Trypanosoma brucei Tb10.v4.0052 (microtubule-associated protein 2)

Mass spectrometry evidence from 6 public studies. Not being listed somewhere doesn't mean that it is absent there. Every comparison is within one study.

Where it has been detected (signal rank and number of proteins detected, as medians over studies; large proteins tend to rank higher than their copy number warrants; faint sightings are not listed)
bloodstream form [rank 23 of 3900 (1 study)]
cultured cells [rank 82 of 3600 (4 studies, 4 to 180)]

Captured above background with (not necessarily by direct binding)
streptavidin pull-downs of biotinylated proteins from Trypanosoma brucei bloodstream-form cells | PABP1-TurboID pull-down vs untagged wild-type control | quantified only in PABP1 bait (n=3)